# Ribosomal protein L1, putative (PF3D7_1368400) in Plasmodium falciparum

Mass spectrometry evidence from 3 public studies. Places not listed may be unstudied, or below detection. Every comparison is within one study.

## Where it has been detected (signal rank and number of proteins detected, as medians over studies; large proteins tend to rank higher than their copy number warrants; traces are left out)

gametocytes  rank 1800 of 4300 (1 study)
cultured cells  rank 1900 of 3800 (2 studies, 1200 to 2500)
asexual blood stage (Plasmodium falciparum with Homo sapiens)  rank 2300 of 5900 (1 study)